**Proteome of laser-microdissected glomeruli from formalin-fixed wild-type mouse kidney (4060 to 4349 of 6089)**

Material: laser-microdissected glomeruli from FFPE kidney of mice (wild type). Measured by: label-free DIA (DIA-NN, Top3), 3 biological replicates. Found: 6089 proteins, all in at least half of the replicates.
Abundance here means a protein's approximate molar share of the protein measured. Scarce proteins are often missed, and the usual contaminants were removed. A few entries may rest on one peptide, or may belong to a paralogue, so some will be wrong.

rank	gene	protein name	abundance (ppm)
4060	Ppip5k2/Ppip5k1	Inositol hexakisphosphate and diphosphoinositol-pentakisphosphate kinase 2	25
4061	Mmrn1	Multimerin-1	25
4062	Tulp3	Tubby-related protein 3	25
4063	Znf652	Zinc finger protein 652	25
4064	Trpv4	Transient receptor potential cation channel subfamily V member 4	25
4065	Sowahc	Ankyrin repeat domain-containing protein SOWAHC	25
4066	Sco2	Protein SCO2 homolog, mitochondrial	25
4067	Use1	Vesicle transport protein USE1	25
4068	Adss1	Adenylosuccinate synthetase isozyme 1	25
4069	Reep6	Receptor expression-enhancing protein 6	25
4070	Lgr4	Leucine-rich repeat-containing G-protein coupled receptor 4	25
4071	Rpl36a	Large ribosomal subunit protein eL42	25
4072	Arap1	Arf-GAP with Rho-GAP domain, ANK repeat and PH domain-containing protein 1	25
4073	Zeb2	Zinc finger E-box-binding homeobox 2	25
4074	Trim33	E3 ubiquitin-protein ligase TRIM33	25
4075	Clcn3/Clcn5/Clcn4	H(+)/Cl(-) exchange transporter 3	25
4076	Nudt19	Acyl-coenzyme A diphosphatase NUDT19	25
4077	Pik3ca	Phosphatidylinositol 4,5-bisphosphate 3-kinase catalytic subunit alpha isoform	25
4078	Mrpl15	Large ribosomal subunit protein uL15m	25
4079	Nova1	RNA-binding protein Nova-1	25
4080	Me3	NADP-dependent malic enzyme, mitochondrial	25
4081	Eif1/Eif1b	Eukaryotic translation initiation factor 1	25
4082	Sap30bp	SAP30-binding protein	25
4083	Las1l	Ribosomal biogenesis protein LAS1L	25
4084	Vipas39	Spermatogenesis-defective protein 39 homolog	25
4085	Pex11b	Peroxisomal membrane protein 11B	25
4086	Stub1	E3 ubiquitin-protein ligase CHIP	25
4087	Il6st	Interleukin-6 receptor subunit beta	25
4088	Vps33a	Vacuolar protein sorting-associated protein 33A	25
4089	Ppil1	Peptidyl-prolyl cis-trans isomerase-like 1	25
4090	Arfgef2	Brefeldin A-inhibited guanine nucleotide-exchange protein 2	25
4091	H2bc3	Histone H2B type 1-B	25
4092	Sfxn5	Sideroflexin-5	25
4093	Cpox	Oxygen-dependent coproporphyrinogen-III oxidase, mitochondrial	25
4094	Pcbd2	Pterin-4-alpha-carbinolamine dehydratase 2	25
4095	Nudcd3	NudC domain-containing protein 3	25
4096	Ctu2	Cytoplasmic tRNA 2-thiolation protein 2	25
4097	Aktip	AKT-interacting protein	25
4098	Arl15	ADP-ribosylation factor-like protein 15	25
4099	Aff4	AF4/FMR2 family member 4	25
4100	Pbrm1	Protein polybromo-1	25
4101	Pex3	Peroxisomal biogenesis factor 3	25
4102	Ube4b	Ubiquitin conjugation factor E4 B	25
4103	Ctnnbl1	Beta-catenin-like protein 1	25
4104	Sema4b	Semaphorin-4B	25
4105	Ripk3	Receptor-interacting serine/threonine-protein kinase 3	25
4106	Galnt11	Polypeptide N-acetylgalactosaminyltransferase 11	25
4107	Sf3b5	Splicing factor 3B subunit 5	25
4108	Ech1	Delta(3,5)-Delta(2,4)-dienoyl-CoA isomerase, mitochondrial	25
4109	Bloc1s1	Biogenesis of lysosome-related organelles complex 1 subunit 1	25
4110	Ppwd1	Peptidylprolyl isomerase domain and WD repeat-containing protein 1	25
4111	Fkbp1b	Peptidyl-prolyl cis-trans isomerase FKBP1B	25
4112	Kif1c	Kinesin-like protein KIF1C	25
4113	Nxn	Nucleoredoxin	25
4114	Fam91a1	Protein FAM91A1	25
4115	Dnajc10	DnaJ homolog subfamily C member 10	25
4116	Dffa	DNA fragmentation factor subunit alpha	25
4117	Parp1	Poly [ADP-ribose] polymerase 1	25
4118	Ppil4	Peptidyl-prolyl cis-trans isomerase-like 4	25
4119	Arhgap35	Rho GTPase-activating protein 35	25
4120	Agk	Acylglycerol kinase, mitochondrial	25
4121	Pef1	Peflin	25
4122	Ifit3	Interferon-induced protein with tetratricopeptide repeats 3	25
4123	Palm3	Paralemmin-3	25
4124	Mecr	Enoyl-[acyl-carrier-protein] reductase, mitochondrial	25
4125	Memo1	Protein MEMO1	25
4126	Tnpo2	Transportin-2	25
4127	Far1	Fatty acyl-CoA reductase 1	25
4128	Letmd1	LETM1 domain-containing protein 1	25
4129	Cic	Protein capicua homolog	25
4130	Coq8a	Atypical kinase COQ8A, mitochondrial	25
4131	Slc5a1	Sodium/glucose cotransporter 1	25
4132	Pgm5	Phosphoglucomutase-like protein 5	25
4133	Cdk6	Cyclin-dependent kinase 6	25
4134	Mamdc2	MAM domain-containing protein 2	25
4135	Tmed5	Transmembrane emp24 domain-containing protein 5	25
4136	Apba1	Amyloid-beta A4 precursor protein-binding family A member 1	25
4137	Fdx2	Ferredoxin-2, mitochondrial	25
4138	Ypel5	Protein yippee-like 5	25
4139	Ca4	Carbonic anhydrase 4	25
4140	Pde12	2',5'-phosphodiesterase 12	24
4141	Mapk8ip3	C-Jun-amino-terminal kinase-interacting protein 3	24
4142	Mbl2	Mannose-binding protein C	24
4143	Pafah2	Platelet-activating factor acetylhydrolase 2, cytoplasmic	24
4144	Cnrip1	CB1 cannabinoid receptor-interacting protein 1	24
4145	Bcap29	B-cell receptor-associated protein 29	24
4146	Prkaca	cAMP-dependent protein kinase catalytic subunit alpha	24
4147	Cbx6	Chromobox protein homolog 6	24
4148	Tbl1xr1/Tbl1x	F-box-like/WD repeat-containing protein TBL1XR1	24
4149	Ubr2	E3 ubiquitin-protein ligase UBR2	24
4150	Rap2a/Rap2b/Rap2c	Ras-related protein Rap-2a	24
4151	S100a14	Protein S100-A14	24
4152	Eif2ak2	Interferon-induced, double-stranded RNA-activated protein kinase	24
4153	Acsl5	Long-chain-fatty-acid--CoA ligase 5	24
4154	Pam16	Mitochondrial import inner membrane translocase subunit TIM16	24
4155	Znf593	Zinc finger protein 593	24
4156	Cog6	Conserved oligomeric Golgi complex subunit 6	24
4157	Q922M7	Ashwin	24
4158	Cd93	Complement component C1q receptor	24
4159	Ube2a	Ubiquitin-conjugating enzyme E2 A	24
4160	Nmnat1	Nicotinamide/nicotinic acid mononucleotide adenylyltransferase 1	24
4161	Bacc1	BPTF-associated chromatin complex component 1	24
4162	Akt2	RAC-beta serine/threonine-protein kinase	24
4163	Map3k2	Mitogen-activated protein kinase kinase kinase 2	24
4164	Ccdc102a	Coiled-coil domain-containing protein 102A	24
4165	Gngt2/Gngt1/Gng11	Guanine nucleotide-binding protein G(I)/G(S)/G(O) subunit gamma-T2	24
4166	Epdr1	Mammalian ependymin-related protein 1	24
4167	Cpsf1	Cleavage and polyadenylation specificity factor subunit 1	24
4168	Paxx	Protein PAXX	24
4169	Pars2	Probable proline--tRNA ligase, mitochondrial	24
4170	Mocs1	Molybdenum cofactor biosynthesis protein 1	24
4171	Adipoq	Adiponectin	24
4172	Elf2	ETS-related transcription factor Elf-2	24
4173	Stim2	Stromal interaction molecule 2	24
4174	Dis3l2	DIS3-like exonuclease 2	24
4175	Ncor1	Nuclear receptor corepressor 1	24
4176	Kdm3b	Lysine-specific demethylase 3B	24
4177	Col4a4	Collagen alpha-4(IV) chain	24
4178	Galnt10	Polypeptide N-acetylgalactosaminyltransferase 10	24
4179	Plaat3	Phospholipase A and acyltransferase 3	24
4180	Prpsap1	Phosphoribosyl pyrophosphate synthase-associated protein 1	24
4181	Znf622	Cytoplasmic 60S subunit biogenesis factor ZNF622	24
4182	Tbc1d8b	TBC1 domain family member 8B	24
4183	Adgra2	Adhesion G protein-coupled receptor A2	24
4184	Tsnax	Translin-associated protein X	24
4185	Chmp3	Charged multivesicular body protein 3	24
4186	Apoh	Beta-2-glycoprotein 1	24
4187	Tjap1	Tight junction-associated protein 1	24
4188	Pikfyve	1-phosphatidylinositol 3-phosphate 5-kinase	24
4189	Lrch3	DISP complex protein LRCH3	24
4190	Trnt1	CCA tRNA nucleotidyltransferase 1, mitochondrial	24
4191	Hint3	Adenosine 5'-monophosphoramidase HINT3	24
4192	Figla	Factor in the germline alpha	24
4193	Nvl	Nuclear valosin-containing protein-like	24
4194	Vma22	Vacuolar ATPase assembly protein VMA22	24
4195	Arhgap26	Rho GTPase-activating protein 26	24
4196	Htra1	Serine protease HTRA1	24
4197	Gab1	GRB2-associated-binding protein 1	24
4198	Nudt7	Peroxisomal coenzyme A diphosphatase NUDT7	24
4199	Glb1l	Beta-galactosidase-1-like protein	24
4200	Pofut1	GDP-fucose protein O-fucosyltransferase 1	24
4201	Cdc16	Cell division cycle protein 16 homolog	24
4202	Pdpn	Podoplanin	24
4203	Dpyd	Dihydropyrimidine dehydrogenase [NADP(+)]	24
4204	Lsm4	U6 snRNA-associated Sm-like protein LSm4	24
4205	Tbpl2/Tbp	TATA box-binding protein-like 2	24
4206	Ajuba	LIM domain-containing protein ajuba	24
4207	Ext2	Exostosin-2	24
4208	Tnpo3	Transportin-3	24
4209	Taf12	Transcription initiation factor TFIID subunit 12	24
4210	Prr14	Proline-rich protein 14	24
4211	Gtpbp3	5-taurinomethyluridine-[tRNA] synthase subunit GTPB3, mitochondrial	24
4212	Peak1	Inactive tyrosine-protein kinase PEAK1	24
4213	Ggct	Gamma-glutamylcyclotransferase	24
4214	Arhgef10l	Rho guanine nucleotide exchange factor 10-like protein	24
4215	Polr2e	DNA-directed RNA polymerases I, II, and III subunit RPABC1	24
4216	Rfx2/Rfx1/Rfx3	DNA-binding protein RFX2	24
4217	Stk10	Serine/threonine-protein kinase 10	24
4218	Dhrs11	Dehydrogenase/reductase SDR family member 11	24
4219	Spag7	Sperm-associated antigen 7	24
4220	Slc43a2	Large neutral amino acids transporter small subunit 4	24
4221	Casp9	Caspase-9	24
4222	Myo9b	Unconventional myosin-IXb	24
4223	Kpna4/Kpna3	Importin subunit alpha-3	24
4224	Pip5k1c	Phosphatidylinositol 4-phosphate 5-kinase type-1 gamma	24
4225	C1qa	Complement C1q subcomponent subunit A	24
4226	Card19	Caspase recruitment domain-containing protein 19	24
4227	Ap3s1	AP-3 complex subunit sigma-1	23
4228	Coq3	Ubiquinone biosynthesis O-methyltransferase, mitochondrial	23
4229	Prg2	Bone marrow proteoglycan	23
4230	Ccny	Cyclin-Y	23
4231	Vps28	Vacuolar protein sorting-associated protein 28 homolog	23
4232	Tbce	Tubulin-specific chaperone E	23
4233	Nradd	Death domain-containing membrane protein NRADD	23
4234	Dym	Dymeclin	23
4235	Pold2	DNA polymerase delta subunit 2	23
4236	Ccdc43	Coiled-coil domain-containing protein 43	23
4237	Agt	Angiotensinogen	23
4238	Arhgef6	Rho guanine nucleotide exchange factor 6	23
4239	Nup160	Nuclear pore complex protein Nup160	23
4240	Adgre5	Adhesion G protein-coupled receptor E5	23
4241	Taok3	Serine/threonine-protein kinase TAO3	23
4242	Ptges	Prostaglandin E synthase	23
4243	Rbsn	Rabenosyn-5	23
4244	Amt	Aminomethyltransferase, mitochondrial	23
4245	Stag2	Cohesin subunit SA-2	23
4246	Lifr	Leukemia inhibitory factor receptor	23
4247	Cacybp	Calcyclin-binding protein	23
4248	Gde1	Glycerophosphodiester phosphodiesterase 1	23
4249	Eva1a	Protein eva-1 homolog A	23
4250	Slc25a15	Mitochondrial ornithine transporter 1	23
4251	Mcee	Methylmalonyl-CoA epimerase, mitochondrial	23
4252	Zc3hc1	Zinc finger C3HC-type protein 1	23
4253	Grcc10	Protein C10	23
4254	Abcd4	Lysosomal cobalamin transporter ABCD4	23
4255	Stxbp6	Syntaxin-binding protein 6	23
4256	Anapc2	Anaphase-promoting complex subunit 2	23
4257	Cxxc1	CXXC-type zinc finger protein 1	23
4258	Selenoh	Selenoprotein H	23
4259	Edc3	Enhancer of mRNA-decapping protein 3	23
4260	Odr4	Protein odr-4 homolog	23
4261	Rassf4	Ras association domain-containing protein 4	23
4262	Mcl1	Induced myeloid leukemia cell differentiation protein Mcl-1 homolog	23
4263	Usp25	Ubiquitin carboxyl-terminal hydrolase 25	23
4264	Rimoc1	RAB7A-interacting MON1-CCZ1 complex subunit 1	23
4265	Bcr	Breakpoint cluster region protein	23
4266	Pcid2	PCI domain-containing protein 2	23
4267	Gas7	Growth arrest-specific protein 7	23
4268	Ahsa2	Activator of 90 kDa heat shock protein ATPase homolog 2	23
4269	Slc16a4	Monocarboxylate transporter 5	23
4270	Ndufb9	NADH dehydrogenase [ubiquinone] 1 beta subcomplex subunit 9	23
4271	Myo15a	Unconventional myosin-XV	23
4272	Bag5	BAG family molecular chaperone regulator 5	23
4273	Cltrn	Collectrin	23
4274	Ntn4	Netrin-4	23
4275	Pdcl	Phosducin-like protein	23
4276	Snap47	Synaptosomal-associated protein 47	23
4277	Prpf4	U4/U6 small nuclear ribonucleoprotein Prp4	23
4278	Thoc5	THO complex subunit 5 homolog	23
4279	Tmem30a	Cell cycle control protein 50A	23
4280	Mlkl	Mixed lineage kinase domain-like protein	23
4281	Lyar	Cell growth-regulating nucleolar protein	23
4282	Srxn1	Sulfiredoxin-1	23
4283	Tspan15	Tetraspanin-15	23
4284	Sgpl1	Sphingosine-1-phosphate lyase 1	23
4285	Cdhr2	Cadherin-related family member 2	23
4286	Gtf3c1	General transcription factor 3C polypeptide 1	23
4287	Shisa3	Protein shisa-3 homolog	23
4288	Dnaaf5	Dynein axonemal assembly factor 5	23
4289	Fbxo38	F-box only protein 38	23
4290	Commd4	COMM domain-containing protein 4	23
4291	Ctif	CBP80/20-dependent translation initiation factor	23
4292	Spcs1	Signal peptidase complex subunit 1	23
4293	Cldnd1	Claudin domain-containing protein 1	23
4294	Dcaf7	DDB1- and CUL4-associated factor 7	23
4295	Pak1ip1	p21-activated protein kinase-interacting protein 1	23
4296	Elp4	Elongator complex protein 4	23
4297	Kin	DNA/RNA-binding protein KIN17	23
4298	Ccdc9b	Coiled-coil domain-containing protein 9B	23
4299	Shc1	SHC-transforming protein 1	23
4300	Dctpp1	dCTP pyrophosphatase 1	23
4301	Morc2a	ATPase MORC2A	23
4302	Fig4	Polyphosphoinositide phosphatase	23
4303	Itga2b	Integrin alpha-IIb	23
4304	Pcnt	Pericentrin	23
4305	Btnl9	Butyrophilin-like protein 9	23
4306	Toe1	Target of EGR1 protein 1	23
4307	Hbs1l	HBS1-like protein	23
4308	Impdh1	Inosine-5'-monophosphate dehydrogenase 1	23
4309	Trappc13	Trafficking protein particle complex subunit 13	23
4310	Pcm1	Pericentriolar material 1 protein	23
4311	Yrdc	Threonylcarbamoyl-AMP synthase	23
4312	Rxra	Retinoic acid receptor RXR-alpha	22
4313	Golga3	Golgin subfamily A member 3	22
4314	Nmrk1	Nicotinamide riboside kinase 1	22
4315	Sbno1/Sbno2	Protein strawberry notch homolog 1	22
4316	Mrpl45	Large ribosomal subunit protein mL45	22
4317	Osbpl6	Oxysterol-binding protein-related protein 6	22
4318	Cx3cl1	Fractalkine	22
4319	Kbtbd11	Kelch repeat and BTB domain-containing protein 11	22
4320	Rem1	GTP-binding protein REM 1	22
4321	Scamp4	Secretory carrier-associated membrane protein 4	22
4322	Atp2a1	Sarcoplasmic/endoplasmic reticulum calcium ATPase 1	22
4323	Nup85	Nuclear pore complex protein Nup85	22
4324	Calcrl	Calcitonin gene-related peptide type 1 receptor	22
4325	Tlr3	Toll-like receptor 3	22
4326	Uevld	Ubiquitin-conjugating enzyme E2 variant 3	22
4327	Nup58	Nucleoporin p58/p45	22
4328	Prxl2b	Prostamide/prostaglandin F synthase	22
4329	Nadsyn1	Glutamine-dependent NAD(+) synthetase	22
4330	Yme1l1	ATP-dependent zinc metalloprotease YME1L1	22
4331	Map7	Ensconsin	22
4332	Chmp7	Charged multivesicular body protein 7	22
4333	Pdk1	[Pyruvate dehydrogenase (acetyl-transferring)] kinase isozyme 1, mitochondrial	22
4334	Zfyve1	Zinc finger FYVE domain-containing protein 1	22
4335	Aifm2	Ferroptosis suppressor protein 1	22
4336	Dnajc9	DnaJ homolog subfamily C member 9	22
4337	Lamtor2	Ragulator complex protein LAMTOR2	22
4338	Cfap20	Cilia- and flagella-associated protein 20	22
4339	Rftn2	Raftlin-2	22
4340	Wapl	Wings apart-like protein homolog	22
4341	Naa16	N-alpha-acetyltransferase 16, NatA auxiliary subunit	22
4342	Mars2	Methionine--tRNA ligase, mitochondrial	22
4343	Asf1a	Histone chaperone ASF1A	22
4344	Mydgf	Myeloid-derived growth factor	22
4345	Kyat1	Kynurenine--oxoglutarate transaminase 1	22
4346	Taf2	Transcription initiation factor TFIID subunit 2	22
4347	Col8a2	Collagen alpha-2(VIII) chain	22
4348	Hacd3	Very-long-chain (3R)-3-hydroxyacyl-CoA dehydratase 3	22
4349	Ric8b/Ric8a	Chaperone Ric-8B	22